Title: GSK3B – glycogen synthase kinase 3 beta, Equus caballus

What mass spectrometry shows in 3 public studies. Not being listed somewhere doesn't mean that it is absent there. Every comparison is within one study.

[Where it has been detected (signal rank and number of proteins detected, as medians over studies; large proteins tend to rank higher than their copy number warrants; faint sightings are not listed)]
• myofibroblasts: #1200 of 3200 (1 study)
• left ventricle: #2500 of 4500 (1 study)
• right ventricle: #2600 of 4600 (1 study)
• left atrium: #2700 of 4500 (1 study)
• right atrium: #3000 of 4800 (1 study)
• superficial digital flexor tendon: #3100 of 4600 (1 study)